## CLIP1, CAP-Gly domain containing linker protein 1, Sus scrofa

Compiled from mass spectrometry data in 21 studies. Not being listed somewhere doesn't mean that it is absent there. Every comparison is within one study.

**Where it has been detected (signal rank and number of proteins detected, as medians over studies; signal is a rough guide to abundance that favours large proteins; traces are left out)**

- anterior pituitary cells; no. 260 of 6400 (1 study)
- skeletal muscle; no. 160 of 780 (1 study)
- fermented sausage (Sus scrofa with Lactococcus lactis); no. 260 of 1900 (1 study)
- left ventricle; no. 490 of 5000 (1 study)
- IPEC-J2 cells; no. 360 of 2000 (1 study)
- right ventricle; no. 690 of 5000 (1 study)
- endometrium; no. 760 of 5100 (1 study)
- IPEC-J2 cells (Sus scrofa with Salmonella enterica); no. 530 of 2100 (1 study)
- left atrium; no. 860 of 5200 (1 study)
- right atrium; no. 880 of 5200 (1 study)
- cerebral cortex; no. 840 of 4600 (1 study)
- granulosa cells; no. 920 of 3100 (1 study)
- heart left ventricle; no. 1100 of 3500 (1 study)
- lung lower lobe; no. 1200 of 3200 (1 study)
- longissimus dorsi muscle; no. 1500 of 5100 (1 study)
- skeletal muscle; no. 1200 of 3000 (1 study)
- lung upper lobe; no. 1200 of 2900 (1 study)
- lung; no. 1600 of 4600 (1 study)
- kidney; no. 1300 of 3300 (1 study)
- pancreatic ductal organoids; no. 2200 of 8300 (1 study)
- caudate nucleus; no. 2000 of 5100 (1 study)
- lung; no. 2300 of 4200 (2 studies, 1600 to 3000)
- pancreas; no. 2900 of 6500 (2 studies, 1800 to 3900)
- stomach pylorus; no. 2000 of 3000 (1 study)
- pituitary gland; no. 3400 of 6400 (1 study)

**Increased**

- 6 months vs 0 months old, large-body Lijiang pigs, in longissimus dorsi muscle of large-body Lijiang pigs: 2.8× (n=3)
- 6 months vs 0 months old, small-body Lijiang pigs, in longissimus dorsi muscle of small-body Lijiang pigs: 2.2× (n=3)